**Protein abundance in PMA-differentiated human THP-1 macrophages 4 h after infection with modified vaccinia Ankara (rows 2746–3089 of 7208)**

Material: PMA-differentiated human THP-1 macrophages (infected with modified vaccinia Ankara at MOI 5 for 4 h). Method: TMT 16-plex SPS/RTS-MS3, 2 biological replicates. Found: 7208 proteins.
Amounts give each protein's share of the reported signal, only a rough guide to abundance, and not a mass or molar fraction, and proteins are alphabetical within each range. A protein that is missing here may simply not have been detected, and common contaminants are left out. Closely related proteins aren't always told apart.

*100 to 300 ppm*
• Serine/threonine-protein phosphatase 6 regulatory ankyrin repeat subunit C (ANKRD52)
• Ankyrin repeat and SAM domain-containing protein 1A (ANKS1A)
• AP-3 complex subunit sigma-1 (AP3S1)
• Apoptotic protease-activating factor 1 (APAF1)
• Cotranscriptional regulator ARB2A (ARB2A)
• Rho GTPase-activating protein 25 (ARHGAP25)
• Rho guanine nucleotide exchange factor 12 (ARHGEF12)
• Actin-related protein 2/3 complex subunit 1A (ARPC1A)
• Sodium/potassium-transporting ATPase subunit alpha-3 (ATP1A3)
• Branched-chain-amino-acid aminotransferase, cytosolic (BCAT1)
• Branched-chain-amino-acid aminotransferase, mitochondrial (BCAT2)
• Transcription factor BTF3 (BTF3)
• Transcription factor BTF3 homolog 4 (BTF3L4)
• Bystin (BYSL)
• Caspase-3 (CASP3)
• Coiled-coil domain-containing protein 93 (CCDC93)
• Cell division cycle protein 23 homolog (CDC23)
• Centrosomal protein 43 (CEP43)
• Ceramide synthase 2 (CERS2)
• MICOS complex subunit MIC19 (CHCHD3)
• Chromodomain-helicase-DNA-binding protein 1 (CHD1)
• CCR4-NOT transcription complex subunit 2 (CNOT2)
• Beta-catenin-like protein 1 (CTNNBL1)
• Cytochrome c1, heme protein, mitochondrial (CYC1)
• Probable ATP-dependent RNA helicase DDX47 (DDX47)
• Docking protein 3 (DOK3)
• Dynein light chain roadblock-type 1 (DYNLRB1)
• Probable RNA-binding protein EIF1AD (EIF1AD)
• Translation initiation factor eIF2B subunit beta (EIF2B2)
• Endoplasmic reticulum-Golgi intermediate compartment protein 3 (ERGIC3)
• Glutamate-rich protein 1 (ERICH1)
• Farnesyl pyrophosphate synthase (FDPS)
• Glutamine synthetase (GLUL)
• GMP reductase 2 (GMPR2)
• G protein-regulated inducer of neurite outgrowth 3 (GPRIN3)
• Gasdermin-D (GSDMD)
• Protein Hook homolog 3 (HOOK3)
• HCLS1-binding protein 3 (HS1BP3)
• Protein HTATIP2 (HTATIP2)
• Intraflagellar transport protein 27 homolog (IFT27)
• Ubiquitin-like protein ISG15 (ISG15)
• T-cell immunomodulatory protein (ITFG1)
• Lysine-specific histone demethylase 2 (KDM1B)
• Low density lipoprotein receptor adapter protein 1 (LDLRAP1)
• Endoplasmic reticulum junction formation protein lunapark (LNPK)
• Dual specificity mitogen-activated protein kinase kinase 1 (MAP2K1)
• MAX gene-associated protein (MGA)
• MOB kinase activator 3A (MOB3A)
• Large ribosomal subunit protein bL28m (MRPL28)
• Large ribosomal subunit protein mL46 (MRPL46)
• Myotubularin-related protein 9 (MTMR9)
• Protein F7 (MVA036) from Vaccinia virus
• Nucleus accumbens-associated protein 1 (NACC1)
• Condensin-2 complex subunit G2 (NCAPG2)
• Cytochrome c oxidase subunit NDUFA4 (NDUFA4)
• NADH dehydrogenase [ubiquinone] 1 alpha subcomplex assembly factor 2 (NDUFAF2)
• Merlin (NF2)
• Ribosome biogenesis protein NSA2 homolog (NSA2)
• Cytosolic purine 5'-nucleotidase (NT5C2)
• Bis(5'-nucleosyl)-tetraphosphatase [asymmetrical] (NUDT2)
• Pro-vaccinia growth factor (OPG019) from Vaccinia virus
• Superinfection exclusion protein (OPG040) from Vaccinia virus
• DNA-directed RNA polymerase 19 kDa subunit (OPG131) from Vaccinia virus
• Platelet-activating factor acetylhydrolase IB subunit alpha1 (PAFAH1B3)
• Pre-mRNA cleavage complex 2 protein Pcf11 (PCF11)
• Choline-phosphate cytidylyltransferase A (PCYT1A)
• Peroxisomal membrane protein PEX14 (PEX14)
• Pleckstrin homology-like domain family B member 1 (PHLDB1)
• Urokinase plasminogen activator surface receptor (PLAUR)
• RNA-binding protein PNO1 (PNO1)
• Pogo transposable element with ZNF domain (POGZ)
• DNA-directed RNA polymerase II subunit RPB7 (POLR2G)
• DNA-directed RNA polymerase III subunit RPC2 (POLR3B)
• Protein phosphatase 3 catalytic subunit alpha (PPP3CA)
• Serine/threonine-protein phosphatase 6 regulatory subunit 2 (PPP6R2)
• Phosphatidylinositol 3,4,5-trisphosphate-dependent Rac exchanger 1 protein (PREX1)
• Phosphoribosyl pyrophosphate synthase-associated protein 1 (PRPSAP1)
• Pentatricopeptide repeat-containing protein 1, mitochondrial (PTCD1)
• Receptor-type tyrosine-protein phosphatase kappa (PTPRK)
• Rab11 family-interacting protein 1 (RAB11FIP1)
• Ras-related protein Rab-39A (RAB39A)
• Ras-related protein Rap-2b (RAP2B)
• Pre-mRNA-splicing factor RBM22 (RBM22)
• Retinol dehydrogenase 11 (RDH11)
• Retinol dehydrogenase 13 (RDH13)
• E3 ubiquitin-protein transferase RMND5A (RMND5A)
• E3 ubiquitin-protein ligase RNF14 (RNF14)
• E3 ubiquitin-protein ligase RNF31 (RNF31)
• Ribosomal protein uL30-like (RPL7L1)
• Small ribosomal subunit protein uS19 (RPS15)
• Small ribosomal subunit protein eS21 (RPS21)
• Serine dehydratase-like (SDSL)
• Signal peptidase complex catalytic subunit SEC11A (SEC11A)
• Long-chain fatty acid transport protein 3 (SLC27A3)
• Son of sevenless homolog 1 (SOS1)
• Maspardin (SPG21)
• Serine/arginine-rich splicing factor 4 (SRSF4)
• Serine/arginine-rich splicing factor 5 (SRSF5)
• Protein TANC1 (TANC1)
• Thromboxane-A synthase (TBXAS1)
• Protein THEMIS2 (THEMIS2)
• Thymocyte nuclear protein 1 (THYN1)
• Mitochondrial import receptor subunit TOM40 homolog (TOMM40)
• Torsin-1A (TOR1A)
• Trafficking protein particle complex subunit 9 (TRAPPC9)
• Ubiquitin-associated protein 1 (UBAP1)
• Ubiquitin carboxyl-terminal hydrolase 11 (USP11)
• Ubiquitin carboxyl-terminal hydrolase 16 (USP16)
• UV radiation resistance-associated gene protein (UVRAG)
• Protein virilizer homolog (VIRMA)
• Vacuolar protein sorting-associated protein 8 homolog (VPS8)
• Zinc finger CCCH domain-containing protein 13 (ZC3H13)
• Zinc finger CCCH domain-containing protein 18 (ZC3H18)

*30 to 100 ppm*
• Angio-associated migratory cell protein (AAMP)
• ATP-binding cassette sub-family B member 10, mitochondrial (ABCB10)
• sn-1-specific diacylglycerol lipase ABHD11 (ABHD11)
• Acyl-coenzyme A thioesterase 11 (ACOT11)
• Actin-like protein 6A (ACTL6A)
• Proteasomal ubiquitin receptor ADRM1 (ADRM1)
• GDP-Man:Man(3)GlcNAc(2)-PP-Dol alpha-1,2-mannosyltransferase (ALG11)
• Ankyrin repeat and LEM domain-containing protein 2 (ANKLE2)
• Ankyrin repeat domain-containing protein 17 (ANKRD17)
• Rho guanine nucleotide exchange factor 18 (ARHGEF18)
• AT-rich interactive domain-containing protein 3A (ARID3A)
• Armadillo repeat-containing protein 6 (ARMC6)
• Ubiquitin-like protein ATG12 (ATG12)
• Ubiquitin-like-conjugating enzyme ATG3 (ATG3)
• Plasma membrane calcium-transporting ATPase 4 (ATP2B4)
• Lys-63-specific deubiquitinase BRCC36 (BRCC3)
• Bromodomain-containing protein 2 (BRD2)
• ADP-ribosyl cyclase/cyclic ADP-ribose hydrolase 2 (BST1)
• Uncharacterized protein C1orf50 (C1orf50)
• C2 domain-containing protein 5 (C2CD5)
• Calcium/calmodulin-dependent protein kinase type II subunit delta (CAMK2D)
• F-actin-capping protein subunit alpha-2 (CAPZA2)
• Caspase recruitment domain-containing protein 19 (CARD19)
• Cystathionine beta-synthase (CBS)
• Chromobox protein homolog 1 (CBX1)
• Coiled-coil domain-containing protein 134 (CCDC134)
• Coiled-coil domain-containing protein 86 (CCDC86)
• Vacuolar fusion protein CCZ1 homolog B (CCZ1B)
• Cell migration-inducing and hyaluronan-binding protein (CEMIP)
• Centrosome-associated protein CEP250 (CEP250)
• Rab proteins geranylgeranyltransferase component A 2 (CHML)
• Charged multivesicular body protein 2b (CHMP2B)
• Chondroitin sulfate synthase 1 (CHSY1)
• Putative lipid scramblase CLPTM1 (CLPTM1)
• Citramalyl-CoA lyase, mitochondrial (CLYBL)
• COMM domain-containing protein 9 (COMMD9)
• Probable serine carboxypeptidase CPVL (CPVL)
• Carnitine O-acetyltransferase (CRAT)
• Casein kinase I isoform epsilon (CSNK1E)
• Cleavage stimulation factor subunit 2 (CSTF2)
• C-terminal-binding protein 1 (CTBP1)
• Src substrate cortactin (CTTN)
• Pre-mRNA-splicing factor CWC22 homolog (CWC22)
• Cytochrome b5 reductase 4 (CYB5R4)
• Cytohesin-2 (CYTH2)
• Deoxycytidine kinase (DCK)
• m7GpppN-mRNA hydrolase (DCP2)
• Dynactin subunit 3 (DCTN3)
• Dynactin subunit 6 (DCTN6)
• ATP-dependent DNA helicase DDX31 (DDX31)
• Peroxisomal 2,4-dienoyl-CoA reductase [(3E)-enoyl-CoA-producing] (DECR2)
• C-myc promoter-binding protein (DENND4A)
• Diacylglycerol kinase zeta (DGKZ)
• 2-oxoadipate dehydrogenase complex component E1 (DHTKD1)
• Putative ATP-dependent RNA helicase DHX57 (DHX57)
• Disco-interacting protein 2 homolog A (DIP2A)
• DmX-like protein 2 (DMXL2)
• Dynein axonemal heavy chain 11 (DNAH11)
• DnaJ homolog subfamily C member 1 (DNAJC1)
• Mitochondrial import inner membrane translocase subunit TIM14 (DNAJC19)
• DnaJ homolog subfamily C member 9 (DNAJC9)
• DNA (cytosine-5)-methyltransferase 3A (DNMT3A)
• Dihydropyrimidinase-related protein 3 (DPYSL3)
• Dual specificity protein phosphatase 12 (DUSP12)
• Cytoplasmic dynein 1 light intermediate chain 2 (DYNC1LI2)
• Enoyl-CoA delta isomerase 1, mitochondrial (ECI1)
• EARP and GARP complex-interacting protein 1 (EIPR1)
• Elongin-B (ELOB)
• Alpha-endosulfine (ENSA)
• Band 4.1-like protein 3 (EPB41L3)
• General transcription and DNA repair factor IIH helicase/translocase subunit XPB (ERCC3)
• DNA repair endonuclease XPF (ERCC4)
• Constitutive coactivator of peroxisome proliferator-activated receptor gamma (FAM120B)
• FAST kinase domain-containing protein 2, mitochondrial (FASTKD2)
• Acidic fibroblast growth factor intracellular-binding protein (FIBP)
• Fibronectin type III domain-containing protein 3B (FNDC3B)
• FAD-dependent oxidoreductase domain-containing protein 1 (FOXRED1)
• Glutamate--cysteine ligase regulatory subunit (GCLM)
• ADP-ribosylation factor-binding protein GGA1 (GGA1)
• mRNA export factor GLE1 (GLE1)
• Mannose-1-phosphate guanylyltransferase regulatory subunit alpha (GMPPA)
• Mannose-1-phosphate guanylyltransferase catalytic subunit beta (GMPPB)
• Guanine nucleotide-binding protein G(I)/G(S)/G(O) subunit gamma-5 (GNG5)
• Guanine nucleotide-binding protein-like 3-like protein (GNL3L)
• Glycerol-3-phosphate acyltransferase 3 (GPAT3)
• G patch domain-containing protein 11 (GPATCH11)
• G-protein-signaling modulator 1 (GPSM1)
• Glycogen synthase kinase-3 beta (GSK3B)
• Transcription initiation factor IIB (GTF2B)
• Translation factor GUF1, mitochondrial (GUF1)
• Histone H2A type 2-B (H2AC21)
• Factor VII-activating protease (HABP2)
• Hydroxyacylglutathione hydrolase, mitochondrial (HAGH)
• Histidine--tRNA ligase, mitochondrial (HARS2)
• Histone deacetylase 1 (HDAC1)
• Probable E3 ubiquitin-protein ligase HECTD4 (HECTD4)
• Hydroxymethylglutaryl-CoA lyase, mitochondrial (HMGCL)
• High mobility group nucleosome-binding domain-containing protein 5 (HMGN5)
• Heat shock 70 kDa protein 6 (HSPA6)
• Integrator complex subunit 11 (INTS11)
• Integrator complex subunit 6 (INTS6)
• Integrator complex subunit 9 (INTS9)
• Integrin alpha-2 (ITGA2)
• Kinesin light chain 2 (KLC2)
• Glutathione S-transferase LANCL1 (LANCL1)
• LIM domain kinase 2 (LIMK2)
• Ligand-dependent nuclear receptor-interacting factor 1 (LRIF1)
• Leucine-rich repeat flightless-interacting protein 2 (LRRFIP2)
• Large subunit GTPase 1 homolog (LSG1)
• Enoyl-[acyl-carrier-protein] reductase, mitochondrial (MECR)
• eEF1A lysine and N-terminal methyltransferase (METTL13)
• Calcium uptake protein 2, mitochondrial (MICU2)
• MMS19 nucleotide excision repair protein homolog (MMS19)
• Large ribosomal subunit protein uL3m (MRPL3)
• Large ribosomal subunit protein uL4m (MRPL4)
• Large ribosomal subunit protein uL29m (MRPL47)
• Large ribosomal subunit protein mL62 (MRPL58)
• Small ribosomal subunit protein uS5m (MRPS5)
• Mitochondrial peptide methionine sulfoxide reductase (MSRA)
• Translation initiation factor IF-2, mitochondrial (MTIF2)
• Metaxin-3 (MTX3)
• Membrane protein (MVA055) from Vaccinia virus
• Alpha-N-acetylgalactosaminidase (NAGA)
• Nuclear cap-binding protein subunit 3 (NCBP3)
• Neutral cholesterol ester hydrolase 1 (NCEH1)
• Nuclear receptor corepressor 2 (NCOR2)
• NADH dehydrogenase [ubiquinone] 1 beta subcomplex subunit 11, mitochondrial (NDUFB11)
• NADH dehydrogenase [ubiquinone] iron-sulfur protein 8, mitochondrial (NDUFS8)
• Adaptin ear-binding coat-associated protein 2 (NECAP2)
• E3 ubiquitin-protein ligase NEDD4 (NEDD4)
• Nuclear factor related to kappa-B-binding protein (NFRKB)
• Cysteine desulfurase (NFS1)
• Peptide-N(4)-(N-acetyl-beta-glucosaminyl)asparagine amidase (NGLY1)
• Deaminated glutathione amidase (NIT1)
• 60S ribosomal export protein NMD3 (NMD3)
• RNA-binding protein NOB1 (NOB1)
• Neurogenic locus notch homolog protein 2 (NOTCH2)
• NPC intracellular cholesterol transporter 1 (NPC1)
• Nuclear receptor-binding factor 2 (NRBF2)
• Histone-lysine N-methyltransferase NSD3 (NSD3)
• Cytosolic Fe-S cluster assembly factor NUBP2 (NUBP2)
• ADP-ribose pyrophosphatase, mitochondrial (NUDT9)
• Nuclear pore complex protein Nup160 (NUP160)
• Nucleoporin Nup37 (NUP37)
• Nucleoporin NUP42 (NUP42)
• Serine/threonine-protein kinase 2 (OPG054) from Vaccinia virus
• Viral late gene transcription factor 3 (OPG127) from Vaccinia virus
• Protein OS-9 (OS9)
• PAN2-PAN3 deadenylation complex catalytic subunit PAN2 (PAN2)
• [Pyruvate dehydrogenase [acetyl-transferring]]-phosphatase 1, mitochondrial (PDP1)
• Serine/threonine-protein phosphatase PGAM5, mitochondrial (PGAM5)
• Geranylgeranyl transferase type-1 subunit beta (PGGT1B)
• Pleckstrin homology-like domain family A member 1 (PHLDA1)
• 14 kDa phosphohistidine phosphatase (PHPT1)
• Phosphatidylinositol 4-kinase beta (PI4KB)
• Peptidyl-prolyl cis-trans isomerase NIMA-interacting 4 (PIN4)
• phospholipase A2 inhibitor and Ly6/PLAUR domain-containing protein (PINLYP)
• Serine/threonine-protein kinase N2 (PKN2)
• Urokinase-type plasminogen activator (PLAU)
• Plastin-1 (PLS1)
• Arginine/serine-rich protein PNISR (PNISR)
• Polymerase delta-interacting protein 3 (POLDIP3)
• DNA-directed RNA polymerase I subunit RPA43 (POLR1F)
• DNA-directed RNA polymerase II subunit RPB11-a (POLR2J)
• Nuclear inhibitor of protein phosphatase 1 (PPP1R8)
• Serine/threonine-protein phosphatase 2A catalytic subunit beta isoform (PPP2CB)
• Pre-mRNA-splicing factor 38B (PRPF38B)
• PH and SEC7 domain-containing protein 4 (PSD4)
• 26S proteasome non-ATPase regulatory subunit 10 (PSMD10)
• Serine/threonine-protein phosphatase 2A activator (PTPA)
• Receptor-type tyrosine-protein phosphatase eta (PTPRJ)
• Transcriptional activator protein Pur-alpha (PURA)
• Ras-related protein Rab-7L1 (RAB29)
• Ras-related protein Rab-5B (RAB5B)
• Ras-related C3 botulinum toxin substrate 2 (RAC2)
• Ran-binding protein 3 (RANBP3)
• Rap guanine nucleotide exchange factor 6 (RAPGEF6)
• RNA-binding protein 5 (RBM5)
• Reticulocalbin-2 (RCN2)
• REST corepressor 1 (RCOR1)
• RNA exonuclease 4 (REXO4)
• Replication factor C subunit 3 (RFC3)
• Telomere-associated protein RIF1 (RIF1)
• Large ribosomal subunit protein eL43 (RPL37A)
• Small ribosomal subunit protein eS27 (RPS27)
• RRP15-like protein (RRP15)
• NAD(P)H oxidoreductase RTN4IP1, mitochondrial (RTN4IP1)
• Stromal cell-derived factor 2-like protein 1 (SDF2L1)
• O-phosphoseryl-tRNA(Sec) selenium transferase (SEPSECS)
• Septin-5 (SEPTIN5)
• Septin-6 (SEPTIN6)
• Splicing factor 1 (SF1)
• Splicing factor 3B subunit 5 (SF3B5)
• Splicing factor 3B subunit 6 (SF3B6)
• Suppressor of IKBKE 1 (SIKE1)
• Sodium-dependent phosphate transporter 1 (SLC20A1)
• ADP/ATP translocase 3 (SLC25A6)
• Kanadaptin (SLC4A1AP)
• Schlafen family member 11 (SLFN11)
• SRA stem-loop-interacting RNA-binding protein, mitochondrial (SLIRP)
• Sarcolemmal membrane-associated protein (SLMAP)
• Sorting nexin-27 (SNX27)
• Spartin (SPART)
• Spectrin beta chain, non-erythrocytic 4 (SPTBN4)
• STE20/SPS1-related proline-alanine-rich protein kinase (STK39)
• ATP-dependent RNA helicase SUPV3L1, mitochondrial (SUPV3L1)
• Synergin gamma (SYNRG)
• TGF-beta-activated kinase 1 and MAP3K7-binding protein 1 (TAB1)
• TBC1 domain family member 8 (TBC1D8)
• F-box-like/WD repeat-containing protein TBL1XR1 (TBL1XR1)
• U6 snRNA (guanine-N(2))-methyltransferase THUMPD2 (THUMPD2)
• Transmembrane emp24 domain-containing protein 9 (TMED9)
• Transportin-2 (TNPO2)
• Transportin-3 (TNPO3)
• DNA topoisomerase 1B (TOP1) from Vaccinia virus
• TNF receptor-associated factor 2 (TRAF2)
• E3 ubiquitin-protein ligase TRIM4 (TRIM4)
• Testis-specific Y-encoded-like protein 5 (TSPYL5)
• Tetratricopeptide repeat protein 39C (TTC39C)
• TELO2-interacting protein 2 (TTI2)
• Terminal uridylyltransferase 4 (TUT4)
• UDP-N-acetylhexosamine pyrophosphorylase (UAP1)
• Ubiquitin-protein ligase E3B (UBE3B)
• Ubiquitin domain-containing protein UBFD1 (UBFD1)
• Cytochrome b-c1 complex subunit 7 (UQCRB)
• Nucleolar pre-ribosomal-associated protein 1 (URB1)
• Spermatogenesis-defective protein 39 homolog (VIPAS39)
• Very low-density lipoprotein receptor (VLDLR)
• Vacuolar protein sorting-associated protein 33A (VPS33A)
• Vacuolar protein sorting-associated protein 4A (VPS4A)
• Zinc finger C3H1 domain-containing protein (ZFC3H1)